KIAA1217 KIAA1217 in Equus caballus [A0A3Q2I8I9]

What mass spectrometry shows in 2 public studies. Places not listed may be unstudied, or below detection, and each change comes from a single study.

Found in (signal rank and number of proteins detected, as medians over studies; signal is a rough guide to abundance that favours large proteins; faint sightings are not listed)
- superficial digital flexor tendon | no. 2800 of 4600 (1 study)
- deep digital flexor tendon | no. 2600 of 3900 (1 study)
- left atrium | no. 3100 of 4500 (1 study)